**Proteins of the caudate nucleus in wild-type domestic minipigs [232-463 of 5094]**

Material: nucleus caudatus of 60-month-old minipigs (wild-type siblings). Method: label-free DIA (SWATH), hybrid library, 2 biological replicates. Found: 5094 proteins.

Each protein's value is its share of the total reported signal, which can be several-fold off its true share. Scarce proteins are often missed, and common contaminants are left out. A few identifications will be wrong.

232. RCC2, Protein RCC2: 0.066%
233. COX6B, Cytochrome c oxidase subunit: 0.066%
234. ALDH5A1, Succinate-semialdehyde dehydrogenase: 0.065%
235. PSAT1, Phosphoserine aminotransferase: 0.065%
236. FGD4, Dynamin-1-like protein: 0.064%
237. MARCKS, Myristoylated alanine-rich C-kinase substrate: 0.064%
238. ADD1, Alpha-adducin: 0.063%
239. TAGLN3, Transgelin-3: 0.063%
240. ATP6V1C1, V-type proton ATPase subunit C: 0.063%
241. MAPK3, Mitogen-activated protein kinase: 0.063%
242. SEPTIN8, Septin: 0.063%
243. PTPRZ1, protein-tyrosine-phosphatase: 0.062%
244. STIP1, Stress-induced-phosphoprotein 1: 0.062%
245. CCT3, T-complex protein 1 subunit gamma: 0.062%
246. ATP6V1E1, ATPase H+ transporting V1 subunit E1: 0.062%
247. RTN3, Reticulon: 0.062%
248. PRDX5, Peroxiredoxin-5: 0.061%
249. GDA, Guanine deaminase: 0.061%
250. PPP1R1B, Protein phosphatase 1 regulatory subunit 1B: 0.061%
251. PCMT1, Protein-L-isoaspartate(D-aspartate) O-methyltransferase: 0.061%
252. DBI, Acyl-CoA-binding protein: 0.061%
253. PACSIN1, Protein kinase C and casein kinase substrate in neurons 1: 0.061%
254. HADHA, Trifunctional enzyme subunit alpha, mitochondrial: 0.061%
255. PRKCB_tv2, Protein kinase C: 0.06%
256. CCT8, T-complex protein 1 subunit theta: 0.06%
257. EEF2, Elongation factor 2: 0.06%
258. PLCB1, 1-phosphatidylinositol 4,5-bisphosphate phosphodiesterase: 0.059%
259. ME3, Malic enzyme: 0.058%
260. AMPH, Amphiphysin: 0.058%
261. ATP2B2, Calcium-transporting ATPase: 0.058%
262. NAPB, NSF attachment protein beta: 0.058%
263. IMMT, MICOS complex subunit MIC60: 0.058%
264. USP5, Ubiquitin carboxyl-terminal hydrolase 5: 0.058%
265. NDUFV1, NADH dehydrogenase [ubiquinone] flavoprotein 1, mitochondrial: 0.057%
266. WDR1, WD repeat-containing protein 1: 0.057%
267. S100A14, Protein S100-A14: 0.057%
268. K9IVI1: 0.057%
269. PGRMC1, Membrane-associated progesterone receptor component 1: 0.057%
270. SUCLG1, Succinate--CoA ligase [ADP/GDP-forming] subunit alpha, mitochondrial: 0.057%
271. FTH1, Ferritin: 0.056%
272. EXOC3, Exocyst complex component 3: 0.056%
273. HSPA12A, Heat shock 70 kDa protein 12A: 0.056%
274. NDUFA4, Cytochrome c oxidase subunit NDUFA4: 0.056%
275. NCAN, Neurocan: 0.055%
276. MAOB, Amine oxidase [flavin-containing] B: 0.055%
277. ATP5PB, ATP synthase subunit b: 0.055%
278. RHOA, Ras homolog family member A: 0.054%
279. ADD2, Adducin 2: 0.054%
280. CAP1, Adenylyl cyclase-associated protein: 0.054%
281. OPCML, Opioid binding protein/cell adhesion molecule like: 0.054%
282. ALDH6A1, Methylmalonate-semialdehyde/malonate-semialdehyde dehydrogenase [acylating], mitochondrial: 0.054%
283. CADM2, Cell adhesion molecule 2: 0.053%
284. TOMM70, Mitochondrial import receptor subunit TOM70: 0.053%
285. GLS, glutaminase: 0.053%
286. COX6C, Cytochrome c oxidase subunit 6C: 0.053%
287. CCT2, T-complex protein 1 subunit beta: 0.053%
288. PPP3R1, Protein phosphatase 3 regulatory subunit B, alpha: 0.053%
289. CCT5, T-complex protein 1 subunit epsilon: 0.053%
290. DLD, Dihydrolipoyl dehydrogenase, mitochondrial: 0.052%
291. RAB6B, RAB6B, member RAS onco family: 0.051%
292. PADI2, Protein-arginine deiminase: 0.051%
293. COX5B, Cytochrome c oxidase subunit 5B, mitochondrial: 0.051%
294. MYO5A, Unconventional myosin-Va: 0.051%
295. FAHD2A, Fumarylacetoacetase-like C-terminal domain-containing protein: 0.051%
296. TF, Serotransferrin: 0.051%
297. RAB2A, RAB2A, member RAS onco family: 0.05%
298. HSPA4L, Heat shock 70 kDa protein 4L: 0.05%
299. CTSD, Cathepsin D: 0.05%
300. RAN, GTP-binding nuclear protein Ran: 0.05%
301. CA2, Carbonic anhydrase: 0.05%
302. CAP2, Adenylyl cyclase-associated protein: 0.05%
303. RTN1, Reticulon: 0.049%
304. RAP1GDS1, Rap1 GTPase-GDP dissociation stimulator 1: 0.049%
305. DPYSL4, Dihydropyrimidinase-related protein 4: 0.049%
306. SYNPO, Synaptopodin: 0.049%
307. PPP1R7, Protein phosphatase 1 regulatory subunit 7: 0.049%
308. ETFB, Electron transfer flavoprotein subunit beta: 0.049%
309. VAT1, Synaptic vesicle membrane protein VAT-1 homolog: 0.049%
310. LOC110258323, Protein S100: 0.049%
311. SFXN1, Sideroflexin-1: 0.049%
312. CUL7, Cullin 7: 0.049%
313. HSPA4, Heat shock 70 kDa protein 4: 0.049%
314. CAMKV, CaM kinase-like vesicle-associated protein: 0.049%
315. EPB41L2, Protein 4.1: 0.048%
316. PFKP, ATP-dependent 6-phosphofructokinase: 0.048%
317. NRCAM, Neuronal cell adhesion molecule: 0.048%
318. DPP6, A-type potassium channel modulatory protein DPP6: 0.048%
319. ATP5MG, ATP synthase F(0) complex subunit g, mitochondrial: 0.048%
320. NAPA, NSF attachment protein alpha: 0.048%
321. TCP1, T-complex protein 1 subunit alpha: 0.048%
322. HNRNPA2B1, Heterogeneous nuclear ribonucleoproteins A2/B1: 0.048%
323. RAP1A, small monomeric GTPase: 0.048%
324. PC, Pyruvate carboxylase: 0.048%
325. FABP3, Fatty acid-binding protein, heart: 0.047%
326. CCT4, T-complex protein 1 subunit delta: 0.047%
327. ACTBL2, Actin beta like 2: 0.047%
328. LDHA, L-lactate dehydrogenase A chain: 0.046%
329. MAPRE3, Microtubule-associated protein RP/EB family member 3: 0.046%
330. MTERF3, Cytochrome b-c1 complex subunit 7: 0.046%
331. LANCL1, Glutathione S-transferase LANCL1: 0.046%
332. SYNGR1, Synaptogyrin: 0.046%
333. CYC1, Cytochrome c1, heme protein, mitochondrial: 0.045%
334. PDE1B, Phosphodiesterase: 0.045%
335. DCTN1, Dynactin subunit 1: 0.045%
336. NDUFV2, NADH dehydrogenase [ubiquinone] flavoprotein 2, mitochondrial: 0.045%
337. ADH5, S-(hydroxymethyl)glutathione dehydrogenase: 0.045%
338. SEPTIN2, Septin: 0.045%
339. TUBB4A, Tubulin beta chain: 0.045%
340. PSAP, Prosaposin: 0.044%
341. K7GNH3: 0.044%
342. MYH9, Myosin-9: 0.044%
343. RAB5A, Ras-related protein Rab-5A: 0.044%
344. A0A8W4FCQ5, Histone H2B: 0.044%
345. OGDHL, 2-oxoglutarate dehydrogenase-like, mitochondrial: 0.044%
346. HAPLN2, Hyaluronan and proteoglycan link protein 2: 0.044%
347. TPM3, Tropomyosin 3: 0.044%
348. NPTN, Neuroplastin: 0.044%
349. SIRPA, Signal regulatory protein alpha: 0.044%
350. SLC3A2, Solute carrier family 3 member 2: 0.044%
351. NCAM1, Neural cell adhesion molecule 1: 0.044%
352. GPD2, Glycerol-3-phosphate dehydrogenase: 0.044%
353. PPP2CA, Serine/threonine-protein phosphatase 2A catalytic subunit alpha isoform: 0.044%
354. HSD17B10, 3-hydroxyacyl-CoA dehydrogenase type-2: 0.043%
355. GNG7, Guanine nucleotide-binding protein subunit gamma: 0.043%
356. PALM, Paralemmin-1: 0.043%
357. HPCAL4, Hippocalcin-like protein 4: 0.043%
358. SYNGR3, Synaptogyrin: 0.043%
359. IGSF8, Immunoglobulin superfamily member 8: 0.043%
360. GLO1, Lactoylglutathione lyase: 0.043%
361. PKLR, Pyruvate kinase: 0.042%
362. GLUD1, Glutamate dehydrogenase 1, mitochondrial: 0.042%
363. PAFAH1B1, Platelet-activating factor acetylhydrolase IB subunit alpha: 0.042%
364. RNH1, Ribonuclease inhibitor: 0.042%
365. NCAM2, Neural cell adhesion molecule 2: 0.042%
366. SDHB, Succinate dehydrogenase [ubiquinone] iron-sulfur subunit, mitochondrial: 0.042%
367. SEPTIN9, Septin 9: 0.041%
368. CKM, Creatine kinase M-type: 0.041%
369. IDH3B, Isocitrate dehydrogenase [NAD] subunit, mitochondrial: 0.041%
370. KPNB1, Importin subunit beta-1: 0.041%
371. VAMP3, Vesicle associated membrane protein 3: 0.041%
372. DLG4, Discs large MAGUK scaffold protein 4: 0.041%
373. ACTN1, F-actin cross-linking protein: 0.041%
374. DCTN2, Dynactin subunit 2: 0.041%
375. ETFA, Electron transfer flavoprotein subunit alpha: 0.04%
376. SPR, Sepiapterin reductase: 0.04%
377. SNCB, Beta-synuclein: 0.04%
378. PYGL, Alpha-1,4 glucan phosphorylase: 0.04%
379. RAB7A, Ras-related protein Rab-7a: 0.04%
380. TLN1, Talin 1: 0.04%
381. RAB11B, small monomeric GTPase: 0.04%
382. ATP2B4, Calcium-transporting ATPase: 0.04%
383. AP2A2, Adaptor related protein complex 2 subunit alpha 2: 0.04%
384. CCT6A, Chaperonin containing TCP1 subunit 6A: 0.04%
385. AUH, AU RNA binding methylglutaconyl-CoA hydratase: 0.04%
386. NDUFA9, NADH dehydrogenase [ubiquinone] 1 alpha subcomplex subunit 9, mitochondrial: 0.04%
387. TH, Tyrosine 3-monooxygenase: 0.04%
388. NDUFS3, NADH dehydrogenase [ubiquinone] iron-sulfur protein 3, mitochondrial: 0.04%
389. ACAT1, Acetyl-CoA acetyltransferase, mitochondrial: 0.04%
390. MACF1, Microtubule actin crosslinking factor 1: 0.04%
391. NCKAP1, Nck-associated protein 1: 0.04%
392. SRI, Sorcin: 0.039%
393. SV2A, Synaptic vesicle glycoprotein 2A: 0.039%
394. CAPZB, F-actin-capping protein subunit beta: 0.039%
395. PHYHIPL, Phytanoyl-CoA 2-hydroxylase interacting protein like: 0.039%
396. AHCYL1, Adenosylhomocysteinase like 1: 0.039%
397. HSPB1, Heat shock protein beta-1: 0.039%
398. ACLY, ATP-citrate synthase: 0.039%
399. MAP2K1, Dual specificity mitogen-activated protein kinase kinase 1: 0.039%
400. PRKAR2B, Protein kinase cAMP-dependent type II regulatory subunit beta: 0.038%
401. DMXL2, Dmx like 2: 0.038%
402. ADD3, Adducin 3: 0.038%
403. NDRG2, Protein NDRG2: 0.038%
404. BSN, Bassoon presynaptic cytomatrix protein: 0.038%
405. BAIAP2, BAR/IMD domain-containing adapter protein 2: 0.038%
406. TNC, Tenascin: 0.038%
407. ECHS1, Enoyl-CoA hydratase, mitochondrial: 0.038%
408. PGD, 6-phosphogluconate dehydrogenase, decarboxylating: 0.037%
409. DHDH, Trans-1,2-dihydrobenzene-1,2-diol dehydrogenase: 0.037%
410. LRPPRC, Leucine-rich PPR motif-containing protein, mitochondrial: 0.037%
411. L1CAM, Neural cell adhesion molecule L1: 0.037%
412. LOC100622246, Carbonyl reductase (NADPH): 0.037%
413. SH3GLB2, Endophilin-B2: 0.036%
414. SLC44A1, Choline transporter-like protein: 0.036%
415. PHYHIP, Phytanoyl-CoA hydroxylase-interacting protein: 0.036%
416. RAP1GAP, RAP1 GTPase activating protein: 0.036%
417. PDE2A, Phosphodiesterase: 0.036%
418. ARPC2, Arp2/3 complex 34 kDa subunit: 0.036%
419. WIPF2, WAS/WASL-interacting protein family member 2: 0.036%
420. CNDP2, Cytosolic non-specific dipeptidase: 0.036%
421. PCP4, Purkinje cell protein 4: 0.036%
422. SEPTIN5, Septin: 0.035%
423. GATD3, Glutamine amidotransferase class 1 domain containing 3: 0.035%
424. CLTA, Clathrin light chain: 0.035%
425. NDUFA10, NADH dehydrogenase [ubiquinone] 1 alpha subcomplex subunit 10, mitochondrial: 0.035%
426. CYFIP2, Cytoplasmic FMR1-interacting protein: 0.035%
427. HNRNPK, Heterogeneous nuclear ribonucleoprotein K: 0.035%
428. CISD1, CDGSH iron sulfur domain 1: 0.035%
429. ALDH2, Aldehyde dehydrogenase, mitochondrial: 0.035%
430. ATL1, Atlastin-1: 0.035%
431. ENO3, Beta-enolase: 0.035%
432. FH, Fumarate hydratase, mitochondrial: 0.035%
433. TLN2, Talin 2: 0.035%
434. UQCRFS1, Ubiquinol-cytochrome c reductase, Rieske iron-sulfur polypeptide 1: 0.034%
435. ALDOA, Fructose-bisphosphate aldolase: 0.034%
436. EEF1G, Elongation factor 1-gamma: 0.034%
437. CNRIP1, CB1 cannabinoid receptor-interacting protein 1: 0.034%
438. AK1, Adenylate kinase isoenzyme 1: 0.034%
439. EHD3, EH domain containing 3: 0.034%
440. HAPLN1, Hyaluronan and proteoglycan link protein 1: 0.034%
441. STMN1, Stathmin: 0.033%
442. PGRMC2, Membrane-associated progesterone receptor component 1: 0.033%
443. CLDN11, Claudin: 0.033%
444. AHCY, Adenosylhomocysteinase: 0.033%
445. LETM1, Mitochondrial proton/calcium exchanger protein: 0.033%
446. AP3D1, AP-3 complex subunit delta-1: 0.033%
447. TXN, Thioredoxin: 0.033%
448. DYNLL2, Dynein light chain: 0.033%
449. RDX, Radixin: 0.033%
450. APOE, Apolipoprotein E: 0.033%
451. CALB2, Calretinin: 0.033%
452. PTGES3, Prostaglandin E synthase 3: 0.033%
453. CTNNB1, Catenin beta 1: 0.033%
454. PDCD6IP, Programmed cell death 6-interacting protein: 0.033%
455. PTK2B, Protein-tyrosine kinase 2-beta: 0.032%
456. VPS35, Vacuolar protein sorting-associated protein 35: 0.032%
457. USP14, Ubiquitin carboxyl-terminal hydrolase: 0.032%
458. GPM6B, Glycoprotein M6B: 0.032%
459. CYFIP1, Cytoplasmic FMR1-interacting protein: 0.032%
460. MAP1LC3B, Microtubule-associated protein 1 light chain 3 beta: 0.032%
461. ACTR1B, Beta-centractin: 0.032%
462. RHOB, RHOB: 0.032%
463. SEPTIN3, Neuronal-specific septin-3: 0.032%